Endonuclease 8 (nei) in Escherichia coli

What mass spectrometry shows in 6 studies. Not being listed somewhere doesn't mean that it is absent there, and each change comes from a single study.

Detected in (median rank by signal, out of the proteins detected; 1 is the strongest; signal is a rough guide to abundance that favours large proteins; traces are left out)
cultured cells | no. 1200 of 2000 (4 studies, 1200 to 1900)
cultured cells (Escherichia coli with Escherichia virus T7) | no. 1600 of 2700 (1 study)

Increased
exponential phase vs lag phase, in OOPS interphase (protein-RNA adducts) from UV-cross-linked Escherichia coli K-12 DH5α cells grown in M9LB medium: 1.4× (n=3)

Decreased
norvaline added vs no addition, editing-deficient IleRS, in Escherichia coli K-12 cells: 1.5× (n=4)
lon E240K suppressor vs rnpA49 parent, both at 30 C, in Escherichia coli K-12 MG1655 cultures: 1.3× (n=2)
5x rnpA49 amplification vs rnpA49 parent, both at 30 C, in Escherichia coli K-12 MG1655 cultures: 1.9× (n=2)
5x rnpA49 amplification vs rnpA49 parent, both at 40 C, in Escherichia coli K-12 MG1655 cultures: 1.6× (n=2)